Bacteroides thetaiotaomicron BT_1938, Putative lipoprotein [Q8A6E6]

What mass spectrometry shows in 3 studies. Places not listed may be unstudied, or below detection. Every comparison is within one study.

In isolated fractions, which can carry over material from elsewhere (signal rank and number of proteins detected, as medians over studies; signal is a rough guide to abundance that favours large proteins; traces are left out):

cultured cells, membranes | #570 of 3200 (1 study)

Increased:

outer membrane vesicles from cultures of Bacteroides thetaiotaomicron VPI-5482 | glucose-6-phosphate dehydrogenase (BT1221) deletion vs wild type | 2.4× (n=5)
whole cells of Bacteroides thetaiotaomicron VPI-5482 | rokA (glucokinase) deletion vs wild type | quantified only in Δglk (n=5)

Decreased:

total membrane fraction of Bacteroides thetaiotaomicron VPI-5482 cultured anaerobically in rich medium | bamH deletion vs wild type | 7.8× (n=3)